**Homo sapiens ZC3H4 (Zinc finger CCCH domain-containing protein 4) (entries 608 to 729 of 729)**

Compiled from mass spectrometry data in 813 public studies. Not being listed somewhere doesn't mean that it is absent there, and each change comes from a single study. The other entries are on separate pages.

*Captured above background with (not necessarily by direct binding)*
* streptavidin pull-downs of biotinylated proteins from fixed human cultured cells | XIST RNA FISH+ labeling vs control | 5-fold (n=3)
* anti-FLAG pull-downs from human DU145 cells | SpCas9-Flag pull-down vs negative control pull-down | 3.1-fold (n=3)
* BioID streptavidin pull-downs of BirA*-ARGLU1 from human Flp-In T-REx 293 cells vs streptavidin pull-downs of BirA* control from human Flp-In T-REx 293 cells | BirA*-ARGLU1 pull-down vs BirA* alone, both vehicle-treated | 17-fold (n=2)
* streptavidin BioID pull-downs from human HEK293 T-REx Flp-In cells | BirA*-CAPAM pull-down vs NLS-BirA* | 2.7-fold (n=3)
* BioID proximity-labeling pull-downs from human Flp-In T-REx 293 cells | BirA-ADAR1 p110 vs BirA-GFP, both poly(I:C) treated | quantified only in p110 poly(I:C) (n=3)
* lncRNA RAP-MS pull-downs from human foreskin fibroblasts lytically infected with HCMV Toledo | RNA1.2 sense probe vs antisense probe | quantified only in RNA1.2 sense (n=2)
* lncRNA RAP-MS pull-downs from human foreskin fibroblasts lytically infected with HCMV Toledo | RNA4.9 sense probe vs antisense probe | quantified only in RNA4.9 sense (n=2)
* immunoprecipitates from human HCT116 cells | anti-HUWE1 pull-down vs IgG control, in parental cells | 4.4-fold (n=3)
* immunoprecipitates from human HCT116 cells | anti-HUWE1 pull-down vs IgG control, in HUWE1-WT cells | 4-fold (n=3)
* streptavidin pull-downs from human HCT116 cells | ZC3H4-TurboID pull-down vs wild-type control pull-down | 970-fold (n=5)
* anti-HA immunoprecipitates from human HEK293 cells stably expressing GFP or HA-tagged mouse iRhom2 | wild-type iRhom2-3xHA pull-down vs GFP control | 7.9-fold (n=3)
* APEX proximity-labelling streptavidin pull-downs from human HEK293 cells expressing mu-opioid receptor | EYA4-APEX vs cytosolic APEX | 8.4-fold (n=3)
* streptavidin pull-downs of biotinylated proteins from human HEK293 Flp-In T-REx cells expressing FLAG-TurboID constructs | full-length RNPS1-TurboID vs NLS-TurboID control | 3-fold (n=4)
* streptavidin pull-downs of biotinylated proteins from human HEK293 Flp-In T-REx cells expressing Myc-UltraID constructs | full-length RNPS1-UltraID vs NLS-UltraID control | quantified only in RNPS1 full-length (n=4)
* streptavidin pull-downs from human HEK293 cells | BirA*Flag-tLT330 pull-down vs BirA*Flag alone | 2.8-fold (n=3)
* streptavidin pull-downs from human HEK293 cells | tLT330-BirA*Flag pull-down vs BirA*Flag alone | 4.4-fold (n=3)
* anti-ADAR1 pull-downs from human Flp-In T-REx 293 cells vs anti-IgG pull-downs from human Flp-In T-REx 293 cells | anti-ADAR1 IP vs IgG IP | quantified only in ADAR1 IP (n=6)
* pull-downs with recombinant AMP-Rlig1 from lysates of human HEK293 Rlig1-knockout cells vs pull-downs with beads alone from lysates of human HEK293 Rlig1-knockout cells | AMP-Rlig1 pull-down vs bead control, menadione-treated cells | 4.2-fold (n=3)
* pull-downs with recombinant K57A-Rlig1 from lysates of human HEK293 Rlig1-knockout cells vs pull-downs with beads alone from lysates of human HEK293 Rlig1-knockout cells | K57A-Rlig1 pull-down vs bead control, menadione-treated cells | 3.4-fold (n=3)
* anti-Flag pull-downs from human HEK293 cells stably expressing Flag vector or Flag-GNL3 | Flag-GNL3 pull-down vs Flag vector control pull-down | quantified only in Flag-GNL3 (n=3)
* anti-GFP co-IPs from human HEK293T cells expressing eGFP-tagged proteins | wild-type eGFP-FUS co-IP vs FLAG-eGFP control co-IP | quantified only in WT FUS (n=3)
* anti-GFP co-IPs from human HEK293T cells expressing eGFP-tagged proteins | P525L eGFP-FUS co-IP vs FLAG-eGFP control co-IP | quantified only in P525L FUS (n=3)
* immunoprecipitates from Dicer-knockout HEK293T cells stably expressing FLAG-HA-tagged human DICER | anti-HA DICER IP vs anti-MYC control IP, both mock-infected | 2.6-fold (n=3, technical repeats)
* human 293T cells | organic solvent extraction followed by Ti4+-IMAC capture vs total cell lysate | 28-fold (n=3)
* human 293T cells | organic solvent extraction of cross-linked nucleic acid-protein complexes vs total cell lysate | 8.6-fold (n=3)
* streptavidin pull-downs from human 293T cells expressing TurboID | TurboID-FOXN4 pull-down vs TurboID alone | 6.5-fold (n=3)
* streptavidin pull-downs of biotinylated proteins from live human HEK293T cells expressing APEX2 constructs | APEX2-lamin A fusion vs free APEX2 | 4.8-fold (n=4)
* photoaffinity probe pull-downs from nuclear extracts of human HepG2 cells | H3K4me3 probe vs unmodified H3K4 probe pull-down | 6-fold (n=3)
* immunoprecipitates from human JJN3 myeloma cells | anti-DCAF1 pull-down vs IgG pull-down, VPR08 (150)-treated cells | quantified only in DCAF1 VPR08 150 (n=3)
* immunoprecipitates from human JJN3 myeloma cells | anti-DCAF1 pull-down vs IgG pull-down, VPR08 (300)-treated cells | quantified only in DCAF1 VPR08 300 (n=3)
* RIME pull-downs from human LNCaP prostate cancer cells | ARNTL pull-down vs IgG, cells in FBS | 5.4-fold (n=4)
* anti-Flag BAR pull-downs from human MCF7-Tet-Off cells with inducible ERα-Flag | ERα-Flag BAR without doxycycline vs with doxycycline (ERα-Flag silenced) | 4.7-fold (n=3)
* BAR pull-downs from human MCF7 cells | ERα BAR vs no-primary-antibody control | 2.9-fold (n=3)
* RIME pull-downs from human MCF-7 cells | ERα pull-down vs IgG, both DMSO-treated | quantified only in ER DMSO (n=4)
* RIME pull-downs from human MCF-7 cells | ERα pull-down vs IgG, both dTRIM24-treated | quantified only in ER dTRIM24 (n=4)
* streptavidin pull-downs of biotinylated proteins from human MRC-5/hTERT lung fibroblasts expressing TurboID fusions | IRF9-TurboID vs TurboID-GFP, both with IFN-α2 for 20 min | 17-fold (n=3)
* streptavidin pull-downs of biotinylated proteins from human MRC-5/hTERT lung fibroblasts expressing TurboID fusions | IRF9-TurboID vs TurboID-GFP, both with IFN-α2 for 120 min | 14-fold (n=3)
* BioID proximity-labelled proteins from human T-REx HEK293 cells | NS5 BioID vs negative control | 3-fold (n=4)
* GFP-Trap pull-downs from human U2OS cells with doxycycline-inducible GFP-FAM111 constructs | GFP-FAM111A wild type with doxycycline vs no doxycycline | quantified only in FAM111A WT (n=3)
* anti-telomere-factor ChIP pull-downs of crosslinked chromatin from human U2OS cells | TRF2 ChIP vs IgG ChIP | quantified only in TRF2 ChIP (n=4)
* anti-TRF2 ChIP from crosslinked human U2OS cells vs anti-IgG ChIP from crosslinked human U2OS cells | TRF2 ChIP vs IgG ChIP | quantified only in TRF2 ChIP (n=4)
* streptavidin pull-downs from human U2OS Flp-In T-REx cells expressing TurboID fusions, induced with tetracycline for 24 h | TurboID-TAp53β pull-down vs TurboID alone | 7.3-fold (n=3)
* streptavidin pull-downs from human U2OS Flp-In T-REx cells expressing TurboID fusions, induced with tetracycline for 24 h | TurboID-TAp53γ pull-down vs TurboID alone | 2.1-fold (n=3)
* streptavidin pull-downs from human U2OS Flp-In T-REx cells expressing TurboID fusions, induced with tetracycline for 24 h | TurboID-Δ133p53α pull-down vs TurboID alone | 4.1-fold (n=3)
* streptavidin pull-downs from human U2OS Flp-In T-REx cells expressing TurboID fusions, induced with tetracycline for 24 h | TurboID-Δ133p53β pull-down vs TurboID alone | 3.2-fold (n=3)
* streptavidin pull-downs from human U2OS Flp-In T-REx cells expressing TurboID fusions, induced with tetracycline for 24 h | TurboID-Δ40p53α pull-down vs TurboID alone | 7.9-fold (n=3)

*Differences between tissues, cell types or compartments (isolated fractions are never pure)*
* Homo sapiens CD4+ T cells | nucleus vs cytosol, resting cells | 2.1-fold higher (n=3)
* Homo sapiens cultured cells | nucleus vs cytoplasm in mock-infected cells | 3-fold higher (n=4)
* Homo sapiens | embryonic stem cells vs foreskin fibroblasts | 8.9-fold higher (n=3)
* Homo sapiens | fibroblasts vs iPSCs | 1.6-fold lower (n=3)
* Homo sapiens | foreskin fibroblasts vs H9 embryonic stem cells | 1.3-fold lower (n=3)
* Homo sapiens | foreskin fibroblasts vs HS980 embryonic stem cells | 1.4-fold lower (n=3)
* Homo sapiens foreskin fibroblasts | nuclear vs cytoplasmic fraction, mock-infected | 1.8-fold higher (n=3)
* Homo sapiens HEK293F cells | nuclear fraction vs cytoplasmic fraction | 9-fold higher (n=4)
* Homo sapiens | KURAMOCHI vs OVSAHO cells | 1.9-fold higher (n=6)
* sorted cells of the IDH1-mutant astrocytoma-derived line LGG275 after growth factor withdrawal | CD44-negative GLAST-negative oligodendrocyte-like cells vs CD44-positive GLAST-positive astrocyte-like cells | 1.8-fold higher (n=3)
* Homo sapiens | liver sinusoidal endothelial cells vs hepatocytes | 5-fold higher (n=3)
* human neural stem cells | nucleus vs cytosol | 1.7-fold lower (n=4)
* Homo sapiens | RKO cells vs iPSCs | 1.3-fold lower (n=3)

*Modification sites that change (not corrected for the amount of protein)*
* K1067 acetylation (Q9UPT8): human HAP1 cells | MS-275 (3 µM, 24 h) vs untreated | 1.3-fold lower (n=3)
* K1203 acetylation (Q9UPT8): human HAP1 cells | MS-275 (3 µM, 24 h) vs untreated | 1.4-fold lower (n=3)
* K397 acetylation (Q9UPT8): human HAP1 cells | MS-275 (3 µM, 24 h) vs untreated | 1.5-fold lower (n=3)
* K776 acetylation (Q9UPT8): human JJN3 multiple myeloma cells | KANSL2 knockout vs wild type | 1.9-fold higher (n=4)
* S1104 phosphorylation (Q9UPT8): human MM.1S multiple myeloma cells | z-VAD-FMK added to carfilzomib vs carfilzomib alone | 1.7-fold higher (n=3)
* S1104 phosphorylation (Q9UPT8): human OVCAR5 ovarian cancer cells | cisplatin for 24 h vs untreated, V5-CT45 cells | 2-fold higher (n=4)
* S1104 phosphorylation (Q9UPT8): human retinal pigment epithelial cells | USP7 inhibitor (2 h) vs untreated | 1.3-fold higher (n=3)
* S1104 phosphorylation (Q9UPT8): human retinal pigment epithelial cells | USP7 inhibitor (4 h) vs untreated | 1.5-fold higher (n=2)
* S1108 phosphorylation (Q9UPT8): human 59M ovarian cancer cells | CT45 siRNA vs control siRNA, carboplatin | 1.8-fold higher (n=4)
* S1108 phosphorylation (Q9UPT8): human OVCAR5 ovarian cancer cells | cisplatin for 24 h vs untreated, V5 control cells | 1.9-fold higher (n=4)
* S1108 phosphorylation (Q9UPT8): human OVCAR5 ovarian cancer cells | cisplatin for 24 h vs untreated, V5-CT45 cells | 1.9-fold higher (n=4)
* S1108 phosphorylation (Q9UPT8): human retinal pigment epithelial cells | USP7 inhibitor (4 h) vs untreated | 1.6-fold higher (n=2)
* S1114 phosphorylation (Q9UPT8): human RPE1 epithelial cells | DYRK1B-SFB overexpression (doxycycline, 36 h) vs DYRK1B control line | 6.2-fold lower (n=2)
* S1269 phosphorylation (Q9UPT8): human A549-ACE2 cells | SARS-CoV-2 infection (24 h) vs mock | 1.7-fold lower (n=3)
* S1269 phosphorylation (Q9UPT8): human cardiac myocytes (HCM) in culture | 10% serum (10 min) vs untreated | 2.1-fold lower (n=4)
* S1269 phosphorylation (Q9UPT8): human NCI-H358 lung cancer cells | MRTX1257 (24 h) vs DMSO | 2-fold higher (n=4)
* S1269 phosphorylation (Q9UPT8): human Jurkat T cells | activation for 6 h vs unstimulated | 2.4-fold higher (n=3)
* S1269 phosphorylation (Q9UPT8): human ML-1 cells | 10% serum (10 min) vs untreated | 1.6-fold lower (n=4)
* S1269 phosphorylation (Q9UPT8): human OVCAR5 ovarian cancer cells | cisplatin for 24 h vs untreated, V5 control cells | 1.9-fold higher (n=4)
* S1269 phosphorylation (Q9UPT8): human OVCAR5 ovarian cancer cells | cisplatin for 24 h vs untreated, V5-CT45 cells | 2.3-fold higher (n=4)
* S1269 phosphorylation (Q9UPT8): human RPE-1 retinal pigment epithelial cells | kinase-dead DYRK1A(K188R)-SFB vs wild-type DYRK1A-SFB overexpression | 1.5-fold higher (n=4)
* S1269 phosphorylation (Q9UPT8): differentiated human SGBS adipocytes at day 12 | 2 µM rosiglitazone vs solvent control | 1.6-fold higher (n=4)
* S1269 phosphorylation (Q9UPT8): differentiated human SGBS adipocytes at day 12 vs human SGBS preadipocytes | differentiated adipocytes (solvent) vs preadipocytes | 2.4-fold lower (n=4)
* S1269 phosphorylation (Q9UPT8): human pluripotent stem cells differentiating into cerebral organoids | 4 days vs 0 min of differentiation | 1.5-fold higher (n=4)
* S1269 phosphorylation (Q9UPT8): human pluripotent stem cells differentiating into cerebral organoids | 8 days vs 0 min of differentiation | 1.4-fold higher (n=4)
* S1269 phosphorylation (Q9UPT8): human SW837 colorectal cancer cells | MRTX1257 (24 h) vs DMSO | 1.4-fold higher (n=4)
* S1275 phosphorylation (Q9UPT8): human A549 cells | HBSS starvation (1 h) vs fed DMEM | 2.5-fold lower (n=6)
* S1275 phosphorylation (Q9UPT8): human A549 cells | rapamycin (1 h) vs untreated in DMEM | 2.2-fold lower (n=6)
* S1275 phosphorylation (Q9UPT8): human NCI-H358 lung cancer cells | MRTX1257 (24 h) vs DMSO | 1.4-fold lower (n=4)
* S1275 phosphorylation (Q9UPT8): human OVCAR5 ovarian cancer cells | cisplatin for 24 h vs untreated, V5 control cells | 1.6-fold higher (n=4)
* S1275 phosphorylation (Q9UPT8): human OVCAR5 ovarian cancer cells | cisplatin for 24 h vs untreated, V5-CT45 cells | 1.8-fold higher (n=4)
* S1275 phosphorylation (Q9UPT8): differentiated human SGBS adipocytes at day 12 | 2 µM rosiglitazone vs solvent control | 1.7-fold higher (n=4)
* S1275 phosphorylation (Q9UPT8): differentiated human SGBS adipocytes at day 12 vs human SGBS preadipocytes | differentiated adipocytes (solvent) vs preadipocytes | 2.9-fold lower (n=4)
* S1275 phosphorylation (Q9UPT8): human pluripotent stem cells differentiating into cerebral organoids | 4 days vs 0 min of differentiation | 1.3-fold lower (n=4)
* S1275 phosphorylation (Q9UPT8): human pluripotent stem cells differentiating into cerebral organoids | 8 days vs 0 min of differentiation | 1.6-fold lower (n=4)
* S1275 phosphorylation (Q9UPT8): human SW837 colorectal cancer cells | MRTX1257 (72 h) vs DMSO | 1.4-fold higher (n=4)
* S159 phosphorylation (Q9UPT8): differentiated human SGBS adipocytes at day 12 | 2 µM rosiglitazone vs solvent control | 1.5-fold lower (n=4)
* S808 phosphorylation (Q9UPT8): human SW837 colorectal cancer cells | MRTX1257 (24 h) vs DMSO | 2.3-fold higher (n=4)
* S808 phosphorylation (Q9UPT8): human SW837 colorectal cancer cells | MRTX1257 (72 h) vs DMSO | 2.1-fold higher (n=4)
* S904 phosphorylation (Q9UPT8): human HaCaT cells | 10% serum (10 min) vs untreated | 59-fold lower (n=4)
* S904 phosphorylation (Q9UPT8): human foreskin fibroblast HFF-1 cells | monkeypox virus infection (24 h) vs mock | 2.1-fold lower (n=5)
* S904 phosphorylation (Q9UPT8): human OVCAR5 ovarian cancer cells | cisplatin for 24 h vs untreated, V5 control cells | 2.5-fold higher (n=4)
* S904 phosphorylation (Q9UPT8): human SH-SY5Y neuroblastoma cells, serum-starved for 4 h | insulin (10 nM, 15 min) vs unstimulated | 1.8-fold lower (n=5)
* S904 phosphorylation (Q9UPT8): human SH-SY5Y neuroblastoma cells, serum-starved for 4 h | IGF-1 (10 nM, 15 min) vs unstimulated | 1.5-fold lower (n=6)
* S904 phosphorylation (Q9UPT8): human SH-SY5Y neuroblastoma cells, serum-starved for 4 h | 1Ins analog (10 nM, 15 min) vs unstimulated | 1.8-fold lower (n=6)
* S904 phosphorylation (Q9UPT8): human SW-480 colorectal adenocarcinoma cells | LB-100 (4 µM, 12 h) vs untreated | 1.6-fold higher (n=4)
* S904 phosphorylation (Q9UPT8): human U251 glioblastoma cells | 10 µM L41 (72 h) vs untreated | 1.7-fold lower (n=4)
* S907 phosphorylation (Q9UPT8): human BL-2 Burkitt lymphoma cells | 30 min anti-IgM stimulation vs unstimulated, both with DMSO solvent | 1.6-fold lower (n=2)
* S907 phosphorylation (Q9UPT8): human BL-2 Burkitt lymphoma cells | rapamycin vs DMSO, both with anti-IgM | 1.6-fold higher (n=2)
* S908 phosphorylation (Q9UPT8): human MIA PaCa-2 pancreatic cancer cells | MRTX1257 (24 h) vs DMSO | 1.3-fold lower (n=4)
* S92 and/or S94 phosphorylation (Q9UPT8): human iPSC-derived alveolar epithelial type 2 cells carrying doxycycline-inducible KRAS G12D | doxycycline-induced KRAS G12D vs vehicle | 1.3-fold higher (n=4)
* S92 and/or S94 phosphorylation (Q9UPT8): human pancreatic ductal adenocarcinoma cells | copanlisib plus subasumstat (24 h) vs vehicle control (24 h) | 2.1-fold higher (n=3)
* S92 and/or S94 phosphorylation (Q9UPT8): human retinal pigment epithelial cells | okadaic acid vs untreated | 1.5-fold lower (n=3)
* S94 phosphorylation (Q9UPT8): human SW837 colorectal cancer cells | MRTX1257 (24 h) vs DMSO | 2.8-fold higher (n=4)
* S94 phosphorylation (Q9UPT8): human SW837 colorectal cancer cells | MRTX1257 (72 h) vs DMSO | 3.8-fold higher (n=4)
* T1210 phosphorylation (Q9UPT8): human BL-2 Burkitt lymphoma cells | 30 min anti-IgM stimulation vs unstimulated, both with DMSO solvent | 2.1-fold lower (n=2)
* T1210 phosphorylation (Q9UPT8): human MIA PaCa-2 pancreatic cancer cells | MRTX1257 (24 h) vs DMSO | 2.3-fold lower (n=4)
* T1210 phosphorylation (Q9UPT8): human RPE-1 retinal pigment epithelial cells | DYRK1A(WT)-SFB overexpression vs parental | 2.5-fold lower (n=4)
* T1210 phosphorylation (Q9UPT8): human RPE-1 retinal pigment epithelial cells | kinase-dead DYRK1A(K188R)-SFB vs wild-type DYRK1A-SFB overexpression | 3-fold higher (n=4)
* T1210 phosphorylation (Q9UPT8): human pluripotent stem cells differentiating into cerebral organoids | 8 days vs 0 min of differentiation | 1.8-fold lower (n=4)
* T1232 phosphorylation (Q9UPT8): human SU-DHL-4 cells | additional 10% serum (10 min) vs untreated | 45-fold higher (n=4)
* T1235 phosphorylation (Q9UPT8): human HaCaT cells | 10% serum (10 min) vs untreated | 58-fold higher (n=4)
* Y158 phosphorylation (Q9UPT8): human BT-474 cells | 10% serum (10 min) vs untreated | 2.4-fold higher (n=4)